## Oryza sativa Os01g0682500 protein (Os01g0682500) [Q5QLG3]

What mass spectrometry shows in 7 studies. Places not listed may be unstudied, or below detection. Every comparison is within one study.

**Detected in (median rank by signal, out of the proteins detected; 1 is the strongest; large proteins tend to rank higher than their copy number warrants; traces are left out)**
leaf [rank 410 of 7500 (5 studies, 210 to 3200)]
seedling [rank 740 of 4200 (1 study)]
shoot [rank 1600 of 4300 (1 study)]
shoot (Oryza sativa with Rhizoctonia solani) [rank 1700 of 4300 (1 study)]

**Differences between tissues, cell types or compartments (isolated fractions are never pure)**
Oryza sativa | seed vs leaf | 2.9× lower (n=3)